# Drosophila melanogaster Gas41 – YEATS domain-containing protein 4

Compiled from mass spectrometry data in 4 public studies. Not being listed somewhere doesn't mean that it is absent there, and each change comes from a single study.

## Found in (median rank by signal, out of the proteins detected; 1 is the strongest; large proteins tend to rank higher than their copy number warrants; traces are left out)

  larva [rank 3200 of 5000 (1 study)]
  prepupa [rank 4700 of 6900 (1 study)]

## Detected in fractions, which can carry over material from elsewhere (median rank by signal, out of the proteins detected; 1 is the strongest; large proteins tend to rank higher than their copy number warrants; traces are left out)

  embryo, nuclear matrix [rank 210 of 1300 (1 study)]

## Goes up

  Fl(2)d knockdown vs lacZ control knockdown [Drosophila S2R+ cells]: 1.9× (n=4)

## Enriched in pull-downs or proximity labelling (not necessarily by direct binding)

  H2A.Z-FlagHA pull-down vs control pull-down [anti-FLAG pull-downs from Drosophila melanogaster ovaries]: quantified only in H2A.Z bait (n=3)